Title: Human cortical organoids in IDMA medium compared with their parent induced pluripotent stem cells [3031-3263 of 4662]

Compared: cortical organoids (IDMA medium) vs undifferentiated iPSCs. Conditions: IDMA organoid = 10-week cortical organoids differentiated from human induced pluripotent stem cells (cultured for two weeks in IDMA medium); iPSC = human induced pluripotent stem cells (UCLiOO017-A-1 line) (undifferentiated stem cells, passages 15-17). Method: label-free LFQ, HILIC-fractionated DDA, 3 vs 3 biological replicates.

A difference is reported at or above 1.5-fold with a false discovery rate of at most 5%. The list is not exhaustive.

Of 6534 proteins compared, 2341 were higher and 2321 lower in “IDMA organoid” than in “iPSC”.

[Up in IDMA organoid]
{"symbol": "SH3GL1", "name": "Endophilin-A2", "fold": "2.8-fold", "consistent replicates": "3/3"}
{"symbol": "TTC5", "name": "Tetratricopeptide repeat protein 5", "fold": "2.8-fold", "consistent replicates": "3/3"}
{"symbol": "DOCK7", "name": "Dedicator of cytokinesis protein 7", "fold": "2.8-fold", "consistent replicates": "3/3"}
{"symbol": "ALDOC", "name": "Fructose-bisphosphate aldolase C", "fold": "2.8-fold", "consistent replicates": "3/3"}
{"symbol": "NDUFC2/NDUFC2-KCTD14", "name": "NADH dehydrogenase [ubiquinone] 1 subunit C2", "fold": "2.8-fold", "consistent replicates": "3/3"}
{"symbol": "RAB31", "name": "Ras-related protein Rab-31", "fold": "2.8-fold", "consistent replicates": "3/3"}
{"symbol": "MACROH2A1", "name": "Core histone macro-H2A.1", "fold": "2.8-fold", "consistent replicates": "3/3"}
{"symbol": "SH3BGRL", "name": "Adapter SH3BGRL", "fold": "2.8-fold", "consistent replicates": "3/3"}
{"symbol": "ERO1A", "name": "ERO1-like protein alpha", "fold": "2.8-fold", "consistent replicates": "3/3"}
{"symbol": "AKR7A2", "name": "Aflatoxin B1 aldehyde reductase member 2", "fold": "2.8-fold", "consistent replicates": "3/3"}
{"symbol": "CCDC50", "name": "Coiled-coil domain-containing protein 50", "fold": "2.8-fold", "consistent replicates": "3/3"}
{"symbol": "ACOX3", "name": "Peroxisomal acyl-coenzyme A oxidase 3", "fold": "2.8-fold", "consistent replicates": "3/3"}
{"symbol": "HDAC4", "name": "Histone deacetylase 4", "fold": "2.8-fold", "consistent replicates": "3/3"}
{"symbol": "LCMT1", "name": "Leucine carboxyl methyltransferase 1", "fold": "2.8-fold", "consistent replicates": "3/3"}
{"symbol": "STXBP6", "name": "Syntaxin-binding protein 6", "fold": "2.8-fold", "consistent replicates": "2/2"}
{"symbol": "UBA1", "name": "Ubiquitin-like modifier-activating enzyme 1", "fold": "2.8-fold", "consistent replicates": "3/3"}
{"symbol": "ABCB8", "name": "Mitochondrial potassium channel ATP-binding subunit", "fold": "2.8-fold", "consistent replicates": "3/3"}
{"symbol": "CHMP2A", "name": "Charged multivesicular body protein 2a", "fold": "2.8-fold", "consistent replicates": "3/3"}
{"symbol": "TECPR2", "name": "Tectonin beta-propeller repeat-containing protein 2", "fold": "2.8-fold", "consistent replicates": "3/3"}
{"symbol": "HDAC5", "name": "Histone deacetylase 5", "fold": "2.8-fold", "consistent replicates": "3/3"}
{"symbol": "FARSB", "name": "Phenylalanine--tRNA ligase beta subunit", "fold": "2.8-fold", "consistent replicates": "3/3"}
{"symbol": "RAB33B", "name": "Ras-related protein Rab-33B", "fold": "2.8-fold", "consistent replicates": "3/3"}
{"symbol": "FHIP1B", "name": "FHF complex subunit HOOK-interacting protein 1B", "fold": "2.8-fold", "consistent replicates": "3/3"}
{"symbol": "ACP2", "name": "Lysosomal acid phosphatase", "fold": "2.8-fold", "consistent replicates": "3/3"}
{"symbol": "SSH2", "name": "Protein phosphatase Slingshot homolog 2", "fold": "2.8-fold", "consistent replicates": "3/3"}
{"symbol": "SLC39A6", "name": "Zinc transporter ZIP6", "fold": "2.8-fold", "consistent replicates": "3/3"}
{"symbol": "CFL1", "name": "Cofilin-1", "fold": "2.7-fold", "consistent replicates": "3/3"}
{"symbol": "GRK2", "name": "Beta-adrenergic receptor kinase 1", "fold": "2.7-fold", "consistent replicates": "3/3"}
{"symbol": "SUN2", "name": "SUN domain-containing protein 2", "fold": "2.7-fold", "consistent replicates": "3/3"}
{"symbol": "CELF1", "name": "CUGBP Elav-like family member 1", "fold": "2.7-fold", "consistent replicates": "3/3"}
{"symbol": "PICK1", "name": "PRKCA-binding protein", "fold": "2.7-fold", "consistent replicates": "3/3"}
{"symbol": "CDC42BPB", "name": "Serine/threonine-protein kinase MRCK beta", "fold": "2.7-fold", "consistent replicates": "3/3"}
{"symbol": "PRPSAP2", "name": "Phosphoribosyl pyrophosphate synthase-associated protein 2", "fold": "2.7-fold", "consistent replicates": "3/3"}
{"symbol": "SH3GLB1", "name": "Endophilin-B1", "fold": "2.7-fold", "consistent replicates": "3/3"}
{"symbol": "CYC1", "name": "Cytochrome c1, heme protein, mitochondrial", "fold": "2.7-fold", "consistent replicates": "3/3"}
{"symbol": "PRDX3", "name": "Thioredoxin-dependent peroxide reductase, mitochondrial", "fold": "2.7-fold", "consistent replicates": "3/3"}
{"symbol": "GPX4", "name": "Phospholipid hydroperoxide glutathione peroxidase GPX4", "fold": "2.7-fold", "consistent replicates": "3/3"}
{"symbol": "KIF5A", "name": "Kinesin heavy chain isoform 5A", "fold": "2.7-fold", "consistent replicates": "3/3"}
{"symbol": "OGDH", "name": "2-oxoglutarate dehydrogenase complex component E1", "fold": "2.7-fold", "consistent replicates": "3/3"}
{"symbol": "MLYCD", "name": "Malonyl-CoA decarboxylase, mitochondrial", "fold": "2.7-fold", "consistent replicates": "3/3"}
{"symbol": "TBC1D9B", "name": "TBC1 domain family member 9B", "fold": "2.7-fold", "consistent replicates": "3/3"}
{"symbol": "UQCRQ", "name": "Cytochrome b-c1 complex subunit 8", "fold": "2.7-fold", "consistent replicates": "3/3"}
{"symbol": "ATP5F1A", "name": "ATP synthase F(1) complex subunit alpha, mitochondrial", "fold": "2.7-fold", "consistent replicates": "3/3"}
{"symbol": "MAPRE1", "name": "Microtubule-associated protein RP/EB family member 1", "fold": "2.7-fold", "consistent replicates": "3/3"}
{"symbol": "ATP6AP2", "name": "Renin receptor", "fold": "2.7-fold", "consistent replicates": "3/3"}
{"symbol": "ATP6AP1", "name": "V-type proton ATPase subunit S1", "fold": "2.7-fold", "consistent replicates": "3/3"}
{"symbol": "BAD", "name": "Bcl2-associated agonist of cell death", "fold": "2.7-fold", "consistent replicates": "3/3"}
{"symbol": "GOLGA3", "name": "Golgin subfamily A member 3", "fold": "2.7-fold", "consistent replicates": "3/3"}
{"symbol": "ECH1", "name": "Delta(3,5)-Delta(2,4)-dienoyl-CoA isomerase, mitochondrial", "fold": "2.7-fold", "consistent replicates": "3/3"}
{"symbol": "PIK3C2B", "name": "Phosphatidylinositol 4-phosphate 3-kinase C2 domain-containing subunit beta", "fold": "2.7-fold", "consistent replicates": "3/3"}
{"symbol": "HSPA13", "name": "Heat shock 70 kDa protein 13", "fold": "2.7-fold", "consistent replicates": "3/3"}
{"symbol": "CMBL", "name": "Carboxymethylenebutenolidase homolog", "fold": "2.7-fold", "consistent replicates": "3/3"}
{"symbol": "SDCBP", "name": "Syntenin-1", "fold": "2.7-fold", "consistent replicates": "3/3"}
{"symbol": "AKR1B1", "name": "Aldo-keto reductase family 1 member B1", "fold": "2.7-fold", "consistent replicates": "3/3"}
{"symbol": "GBA2", "name": "Non-lysosomal glucosylceramidase", "fold": "2.7-fold", "consistent replicates": "3/3"}
{"symbol": "AHCYL2", "name": "Adenosylhomocysteinase 3", "fold": "2.7-fold", "consistent replicates": "3/3"}
{"symbol": "NAGK", "name": "N-acetyl-D-glucosamine kinase", "fold": "2.6-fold", "consistent replicates": "3/3"}
{"symbol": "DIS3L2", "name": "DIS3-like exonuclease 2", "fold": "2.6-fold", "consistent replicates": "3/3"}

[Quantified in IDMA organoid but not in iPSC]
{"gene name": "TRAPPC14", "name": "Trafficking protein particle complex subunit 14", "replicates detected": "3/3"}
{"gene name": "CA12", "name": "Carbonic anhydrase 12", "replicates detected": "3/3"}
{"gene name": "NCBP2AS2", "name": "Protein NCBP2AS2", "replicates detected": "3/3"}
{"gene name": "PPP2R2C", "name": "Serine/threonine-protein phosphatase 2A 55 kDa regulatory subunit B gamma isoform", "replicates detected": "3/3"}
{"gene name": "RGS6", "name": "Regulator of G-protein signaling 6", "replicates detected": "3/3"}
{"gene name": "WNT7A", "name": "Protein Wnt-7a", "replicates detected": "3/3"}
{"gene name": "CHRM3", "name": "Muscarinic acetylcholine receptor M3", "replicates detected": "3/3"}
{"gene name": "DHRS13", "name": "Dehydrogenase/reductase SDR family member 13", "replicates detected": "3/3"}
{"gene name": "SLC9A7", "name": "Sodium/hydrogen exchanger 7", "replicates detected": "3/3"}
{"gene name": "SLITRK1", "name": "SLIT and NTRK-like protein 1", "replicates detected": "3/3"}
{"gene name": "NTN1", "name": "Netrin-1", "replicates detected": "3/3"}
{"gene name": "CABLES2", "name": "CDK5 and ABL1 enzyme substrate 2", "replicates detected": "3/3"}
{"gene name": "CENPB", "name": "Major centromere autoantigen B", "replicates detected": "3/3"}
{"gene name": "NTRK3", "name": "NT-3 growth factor receptor", "replicates detected": "3/3"}
{"gene name": "LRRTM4", "name": "Leucine-rich repeat transmembrane neuronal protein 4", "replicates detected": "3/3"}
{"gene name": "PCDHGC3", "name": "Protocadherin gamma-C3", "replicates detected": "3/3"}
{"gene name": "DCAF6", "name": "DDB1- and CUL4-associated factor 6", "replicates detected": "3/3"}
{"gene name": "LRRC49", "name": "Leucine-rich repeat-containing protein 49", "replicates detected": "3/3"}
{"gene name": "CFI", "name": "Complement factor I", "replicates detected": "3/3"}
{"gene name": "CCDC85B", "name": "Coiled-coil domain-containing protein 85B", "replicates detected": "3/3"}
{"gene name": "TMEM181", "name": "Transmembrane protein 181", "replicates detected": "3/3"}
{"gene name": "SMPD1", "name": "Sphingomyelin phosphodiesterase", "replicates detected": "3/3"}
{"gene name": "SLC7A14", "name": "Solute carrier family 7 member 14", "replicates detected": "3/3"}
{"gene name": "PLPP6", "name": "Polyisoprenoid diphosphate/phosphate phosphohydrolase PLPP6", "replicates detected": "3/3"}
{"gene name": "MOB3A", "name": "MOB kinase activator 3A", "replicates detected": "3/3"}
{"gene name": "PCDH7", "name": "Protocadherin-7", "replicates detected": "3/3"}
{"gene name": "DNAL1", "name": "Dynein axonemal light chain 1", "replicates detected": "3/3"}
{"gene name": "B4GALNT4", "name": "N-acetyl-beta-glucosaminyl-glycoprotein 4-beta-N-acetylgalactosaminyltransferase 1", "replicates detected": "3/3"}
{"gene name": "AMOT", "name": "Angiomotin", "replicates detected": "3/3"}
{"gene name": "LDAF1", "name": "Lipid droplet assembly factor 1", "replicates detected": "3/3"}
{"gene name": "LPIN1", "name": "Phosphatidate phosphatase LPIN1", "replicates detected": "3/3"}
{"gene name": "SLC43A2", "name": "Large neutral amino acids transporter small subunit 4", "replicates detected": "3/3"}
{"gene name": "DCUN1D3", "name": "DCN1-like protein 3", "replicates detected": "3/3"}
{"gene name": "COLGALT2", "name": "Procollagen galactosyltransferase 2", "replicates detected": "3/3"}
{"gene name": "TIMP2", "name": "Metalloproteinase inhibitor 2", "replicates detected": "3/3"}
{"gene name": "RFTN2", "name": "Raftlin-2", "replicates detected": "3/3"}
{"gene name": "LRFN4", "name": "Leucine-rich repeat and fibronectin type-III domain-containing protein 4", "replicates detected": "3/3"}
{"gene name": "RADIL", "name": "Ras-associating and dilute domain-containing protein", "replicates detected": "3/3"}
{"gene name": "SPATA20", "name": "Spermatogenesis-associated protein 20", "replicates detected": "3/3"}
{"gene name": "UBE3B", "name": "Ubiquitin-protein ligase E3B", "replicates detected": "3/3"}
{"gene name": "ABCB10", "name": "ATP-binding cassette sub-family B member 10, mitochondrial", "replicates detected": "3/3"}
{"gene name": "PXK", "name": "PX domain-containing protein kinase-like protein", "replicates detected": "3/3"}
{"gene name": "AJM1", "name": "Apical junction component 1 homolog", "replicates detected": "3/3"}
{"gene name": "SLC25A42", "name": "Mitochondrial coenzyme A transporter SLC25A42", "replicates detected": "3/3"}
{"gene name": "BCAR3", "name": "Breast cancer anti-estrogen resistance protein 3", "replicates detected": "3/3"}
{"gene name": "IFT140", "name": "Intraflagellar transport protein 140 homolog", "replicates detected": "3/3"}
{"gene name": "FAM8A1", "name": "Protein FAM8A1", "replicates detected": "3/3"}
{"gene name": "A0A1W2PQD6", "name": "UDP-N-acetylglucosamine transporter", "replicates detected": "3/3"}
{"gene name": "LRFN1", "name": "Leucine-rich repeat and fibronectin type III domain-containing protein 1", "replicates detected": "3/3"}
{"gene name": "KCNA6", "name": "Potassium voltage-gated channel subfamily A member 6", "replicates detected": "3/3"}
{"gene name": "MEGF10", "name": "Multiple epidermal growth factor-like domains protein 10", "replicates detected": "3/3"}
{"gene name": "LRRC73", "name": "Leucine-rich repeat-containing protein 73", "replicates detected": "3/3"}
{"gene name": "SOBP", "name": "Sine oculis-binding protein homolog", "replicates detected": "3/3"}
{"gene name": "TMEM151A", "name": "Transmembrane protein 151A", "replicates detected": "3/3"}
{"gene name": "KIRREL3", "name": "Kin of IRRE-like protein 3", "replicates detected": "3/3"}
{"gene name": "SMIM8", "name": "Small integral membrane protein 8", "replicates detected": "3/3"}
{"gene name": "SHANK1", "name": "SH3 and multiple ankyrin repeat domains protein 1", "replicates detected": "3/3"}
{"gene name": "SH2D5", "name": "SH2 domain-containing protein 5", "replicates detected": "3/3"}

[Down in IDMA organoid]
{"symbol": "REPIN1", "name": "DNA-binding protein REPIN1", "fold": "2.9-fold", "consistent replicates": "2/2"}
{"symbol": "RSF1", "name": "Remodeling and spacing factor 1", "fold": "2.9-fold", "consistent replicates": "3/3"}
{"symbol": "TRMT1", "name": "tRNA (guanine(26)-N(2))-dimethyltransferase", "fold": "2.9-fold", "consistent replicates": "2/2"}
{"symbol": "HIRIP3", "name": "HIRA-interacting protein 3", "fold": "2.8-fold", "consistent replicates": "3/3"}
{"symbol": "PMM2", "name": "Phosphomannomutase 2", "fold": "2.8-fold", "consistent replicates": "3/3"}
{"symbol": "APOL2", "name": "Apolipoprotein L2", "fold": "2.8-fold", "consistent replicates": "2/2"}
{"symbol": "APRT", "name": "Adenine phosphoribosyltransferase", "fold": "2.8-fold", "consistent replicates": "3/3"}
{"symbol": "CERT1", "name": "Ceramide transfer protein", "fold": "2.8-fold", "consistent replicates": "3/3"}
{"symbol": "EIF4G1", "name": "Eukaryotic translation initiation factor 4 gamma 1", "fold": "2.8-fold", "consistent replicates": "3/3"}
{"symbol": "MRPS7", "name": "Small ribosomal subunit protein uS7m", "fold": "2.8-fold", "consistent replicates": "3/3"}
{"symbol": "TARBP2", "name": "RISC-loading complex subunit TARBP2", "fold": "2.8-fold", "consistent replicates": "3/3"}
{"symbol": "CNOT3", "name": "CCR4-NOT transcription complex subunit 3", "fold": "2.8-fold", "consistent replicates": "3/3"}
{"symbol": "PDZD11", "name": "PDZ domain-containing protein 11", "fold": "2.8-fold", "consistent replicates": "3/3"}
{"symbol": "CNN2", "name": "Calponin-2", "fold": "2.8-fold", "consistent replicates": "2/2"}
{"symbol": "JUP", "name": "Junction plakoglobin", "fold": "2.8-fold", "consistent replicates": "3/3"}
{"symbol": "DDX42", "name": "ATP-dependent RNA helicase DDX42", "fold": "2.8-fold", "consistent replicates": "3/3"}
{"symbol": "RPL34", "name": "Large ribosomal subunit protein eL34", "fold": "2.8-fold", "consistent replicates": "3/3"}
{"symbol": "STOM", "name": "Stomatin", "fold": "2.8-fold", "consistent replicates": "3/3"}
{"symbol": "STX18", "name": "Syntaxin-18", "fold": "2.8-fold", "consistent replicates": "3/3"}
{"symbol": "SRPK1", "name": "SRSF protein kinase 1", "fold": "2.8-fold", "consistent replicates": "3/3"}
{"symbol": "NACA", "name": "Nascent polypeptide-associated complex subunit alpha", "fold": "2.8-fold", "consistent replicates": "3/3"}
{"symbol": "MIPEP", "name": "Mitochondrial intermediate peptidase", "fold": "2.8-fold", "consistent replicates": "3/3"}
{"symbol": "TMTC3", "name": "Protein O-mannosyl-transferase TMTC3", "fold": "2.8-fold", "consistent replicates": "3/3"}
{"symbol": "RPL13A", "name": "Large ribosomal subunit protein uL13", "fold": "2.8-fold", "consistent replicates": "3/3"}
{"symbol": "ERCC3", "name": "General transcription and DNA repair factor IIH helicase/translocase subunit XPB", "fold": "2.8-fold", "consistent replicates": "3/3"}
{"symbol": "UBTF", "name": "Nucleolar transcription factor 1", "fold": "2.8-fold", "consistent replicates": "3/3"}
{"symbol": "PHRF1", "name": "PHD and RING finger domain-containing protein 1", "fold": "2.8-fold", "consistent replicates": "3/3"}
{"symbol": "CHKA", "name": "Choline kinase alpha", "fold": "2.8-fold", "consistent replicates": "3/3"}
{"symbol": "AKAP13", "name": "A-kinase anchor protein 13", "fold": "2.8-fold", "consistent replicates": "2/2"}
{"symbol": "YTHDC1", "name": "YTH domain-containing protein 1", "fold": "2.8-fold", "consistent replicates": "3/3"}
{"symbol": "KHDC4", "name": "KH homology domain-containing protein 4", "fold": "2.8-fold", "consistent replicates": "3/3"}
{"symbol": "PPP4R3A", "name": "Serine/threonine-protein phosphatase 4 regulatory subunit 3A", "fold": "2.7-fold", "consistent replicates": "3/3"}
{"symbol": "ANP32E", "name": "Acidic leucine-rich nuclear phosphoprotein 32 family member E", "fold": "2.7-fold", "consistent replicates": "3/3"}
{"symbol": "PFN1", "name": "Profilin-1", "fold": "2.7-fold", "consistent replicates": "3/3"}
{"symbol": "HOOK1", "name": "Protein Hook homolog 1", "fold": "2.7-fold", "consistent replicates": "3/3"}
{"symbol": "MFN1", "name": "Mitofusin-1", "fold": "2.7-fold", "consistent replicates": "3/3"}
{"symbol": "NUP214", "name": "Nuclear pore complex protein Nup214", "fold": "2.7-fold", "consistent replicates": "3/3"}
{"symbol": "RPL36A", "name": "Large ribosomal subunit protein eL42", "fold": "2.7-fold", "consistent replicates": "2/2"}
{"symbol": "TPM4", "name": "Tropomyosin 4", "fold": "2.7-fold", "consistent replicates": "3/3"}
{"symbol": "ZNHIT2", "name": "Zinc finger HIT domain-containing protein 2", "fold": "2.7-fold", "consistent replicates": "2/2"}
{"symbol": "STAU1", "name": "Double-stranded RNA-binding protein Staufen homolog 1", "fold": "2.7-fold", "consistent replicates": "3/3"}
{"symbol": "TXNDC5", "name": "Thioredoxin domain-containing protein 5", "fold": "2.7-fold", "consistent replicates": "3/3"}
{"symbol": "WBP11", "name": "WW domain-binding protein 11", "fold": "2.7-fold", "consistent replicates": "3/3"}
{"symbol": "NIBAN2", "name": "Protein Niban 2", "fold": "2.7-fold", "consistent replicates": "3/3"}
{"symbol": "EXOSC7", "name": "Exosome complex component RRP42", "fold": "2.7-fold", "consistent replicates": "3/3"}
{"symbol": "FXN", "name": "Frataxin, mitochondrial", "fold": "2.7-fold", "consistent replicates": "3/3"}
{"symbol": "RPL5", "name": "Large ribosomal subunit protein uL18", "fold": "2.7-fold", "consistent replicates": "3/3"}
{"symbol": "PLIN3", "name": "Perilipin-3", "fold": "2.7-fold", "consistent replicates": "3/3"}
{"symbol": "USP19", "name": "Ubiquitin carboxyl-terminal hydrolase 19", "fold": "2.7-fold", "consistent replicates": "3/3"}
{"symbol": "DBI", "name": "Acyl-CoA-binding protein", "fold": "2.7-fold", "consistent replicates": "3/3"}
{"symbol": "CIAO2B", "name": "Cytosolic iron-sulfur assembly component 2B", "fold": "2.7-fold", "consistent replicates": "3/3"}
{"symbol": "ABCF3", "name": "ATP-binding cassette sub-family F member 3", "fold": "2.7-fold", "consistent replicates": "3/3"}
{"symbol": "SF3B4", "name": "Splicing factor 3B subunit 4", "fold": "2.7-fold", "consistent replicates": "3/3"}
{"symbol": "CSTF2", "name": "Cleavage stimulation factor subunit 2", "fold": "2.7-fold", "consistent replicates": "3/3"}
{"symbol": "PLCH1", "name": "1-phosphatidylinositol 4,5-bisphosphate phosphodiesterase eta-1", "fold": "2.7-fold", "consistent replicates": "3/3"}
{"symbol": "BCAP31", "name": "B-cell receptor-associated protein 31", "fold": "2.7-fold", "consistent replicates": "3/3"}
{"symbol": "VRK1", "name": "Serine/threonine-protein kinase VRK1", "fold": "2.7-fold", "consistent replicates": "3/3"}
{"symbol": "RPP40", "name": "Ribonuclease P protein subunit p40", "fold": "2.7-fold", "consistent replicates": "3/3"}
{"symbol": "CCDC134", "name": "Coiled-coil domain-containing protein 134", "fold": "2.7-fold", "consistent replicates": "3/3"}

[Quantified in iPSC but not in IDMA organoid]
{"symbol": "INO80C", "description": "INO80 complex subunit C", "replicates detected": "3/3"}
{"symbol": "ATR", "description": "Serine/threonine-protein kinase ATR", "replicates detected": "3/3"}
{"symbol": "PROSER2", "description": "Proline and serine-rich protein 2", "replicates detected": "3/3"}
{"symbol": "SLC38A10", "description": "Solute carrier family 38 member 10", "replicates detected": "3/3"}
{"symbol": "HMG20B", "description": "SWI/SNF-related matrix-associated actin-dependent regulator of chromatin subfamily E member 1-related", "replicates detected": "3/3"}
{"symbol": "NOL12", "description": "Nucleolar protein 12", "replicates detected": "3/3"}
{"symbol": "LXN", "description": "Latexin", "replicates detected": "3/3"}
{"symbol": "LARGE2", "description": "Xylosyl- and glucuronyltransferase LARGE2", "replicates detected": "3/3"}
{"symbol": "PSMC3IP", "description": "Homologous-pairing protein 2 homolog", "replicates detected": "3/3"}
{"symbol": "ZNF813", "description": "Zinc finger protein 813", "replicates detected": "3/3"}
{"symbol": "ZNF770", "description": "Zinc finger protein 770", "replicates detected": "3/3"}
{"symbol": "NEURL4", "description": "Neuralized-like protein 4", "replicates detected": "3/3"}
{"symbol": "ID1", "description": "DNA-binding protein inhibitor ID-1", "replicates detected": "3/3"}
{"symbol": "ZNF98", "description": "Zinc finger protein 98", "replicates detected": "3/3"}
{"symbol": "KLF16", "description": "Krueppel-like factor 16", "replicates detected": "3/3"}
{"symbol": "SLC19A2", "description": "Thiamine transporter 1", "replicates detected": "3/3"}
{"symbol": "OIP5", "description": "Protein Mis18-beta", "replicates detected": "3/3"}
{"symbol": "ZBTB21", "description": "Zinc finger and BTB domain-containing protein 21", "replicates detected": "3/3"}
{"symbol": "TAF2", "description": "Transcription initiation factor TFIID subunit 2", "replicates detected": "3/3"}
{"symbol": "CARD11", "description": "Caspase recruitment domain-containing protein 11", "replicates detected": "3/3"}
{"symbol": "NKTR", "description": "NK-tumor recognition protein", "replicates detected": "3/3"}
{"symbol": "CDC25C", "description": "M-phase inducer phosphatase 3", "replicates detected": "3/3"}
{"symbol": "ZNF3", "description": "Zinc finger protein 3", "replicates detected": "3/3"}
{"symbol": "NUFIP1", "description": "FMR1-interacting protein NUFIP1", "replicates detected": "3/3"}
{"symbol": "MTMR14", "description": "Phosphatidylinositol-3,5-bisphosphate 3-phosphatase MTMR14", "replicates detected": "3/3"}
{"symbol": "REXO1", "description": "RNA exonuclease 1 homolog", "replicates detected": "3/3"}
{"symbol": "COL4A2", "description": "Collagen alpha-2(IV) chain", "replicates detected": "3/3"}
{"symbol": "ZRSR2", "description": "U2 small nuclear ribonucleoprotein auxiliary factor 35 kDa subunit-related protein 2", "replicates detected": "3/3"}
{"symbol": "ANKRD10", "description": "Ankyrin repeat domain-containing protein 10", "replicates detected": "3/3"}
{"symbol": "HPS3", "description": "BLOC-2 complex member HPS3", "replicates detected": "3/3"}
{"symbol": "RBIS", "description": "Ribosomal biogenesis factor", "replicates detected": "3/3"}
{"symbol": "DNAJC1", "description": "DnaJ homolog subfamily C member 1", "replicates detected": "3/3"}
{"symbol": "KIF7", "description": "Kinesin-like protein KIF7", "replicates detected": "3/3"}
{"symbol": "ARL6IP6", "description": "ADP-ribosylation factor-like protein 6-interacting protein 6", "replicates detected": "3/3"}
{"symbol": "PECR", "description": "Peroxisomal trans-2-enoyl-CoA reductase", "replicates detected": "3/3"}
{"symbol": "ELF2", "description": "ETS-related transcription factor Elf-2", "replicates detected": "3/3"}
{"symbol": "UMAD1", "description": "UBAP1-MVB12-associated (UMA)-domain containing protein 1", "replicates detected": "3/3"}
{"symbol": "FAM83F", "description": "Protein FAM83F", "replicates detected": "3/3"}
{"symbol": "ZNF330", "description": "Zinc finger protein 330", "replicates detected": "3/3"}
{"symbol": "SNRNP27", "description": "U4/U6.U5 small nuclear ribonucleoprotein 27 kDa protein", "replicates detected": "3/3"}
{"symbol": "KIF1B", "description": "Kinesin-like protein KIF1B", "replicates detected": "3/3"}
{"symbol": "TYW1", "description": "S-adenosyl-L-methionine-dependent tRNA 4-demethylwyosine synthase TYW1", "replicates detected": "3/3"}
{"symbol": "SNAPC4", "description": "snRNA-activating protein complex subunit 4", "replicates detected": "3/3"}
{"symbol": "JPH1", "description": "Junctophilin-1", "replicates detected": "3/3"}
{"symbol": "DZIP3", "description": "E3 ubiquitin-protein ligase DZIP3", "replicates detected": "3/3"}
{"symbol": "TTC17", "description": "Tetratricopeptide repeat protein 17", "replicates detected": "3/3"}
{"symbol": "PLEKHG2", "description": "Pleckstrin homology domain-containing family G member 2", "replicates detected": "3/3"}
{"symbol": "MSANTD2", "description": "Myb/SANT-like DNA-binding domain-containing protein 2", "replicates detected": "3/3"}
{"symbol": "ARHGAP11A", "description": "Rho GTPase-activating protein 11A", "replicates detected": "3/3"}
{"symbol": "HAUS7", "description": "HAUS augmin-like complex subunit 7", "replicates detected": "3/3"}
{"symbol": "RNASET2", "description": "Ribonuclease T2", "replicates detected": "3/3"}
{"symbol": "ARHGAP42", "description": "Rho GTPase-activating protein 42", "replicates detected": "3/3"}
{"symbol": "CA8", "description": "Carbonic anhydrase-related protein", "replicates detected": "3/3"}
{"symbol": "EAF1", "description": "ELL-associated factor 1", "replicates detected": "3/3"}
{"symbol": "HJURP", "description": "Holliday junction recognition protein", "replicates detected": "3/3"}
{"symbol": "ZNF195", "description": "Zinc finger protein 195", "replicates detected": "3/3"}
{"symbol": "PNPLA4", "description": "Patatin-like phospholipase domain-containing protein 4", "replicates detected": "3/3"}
{"symbol": "IFT122", "description": "Intraflagellar transport protein 122 homolog", "replicates detected": "3/3"}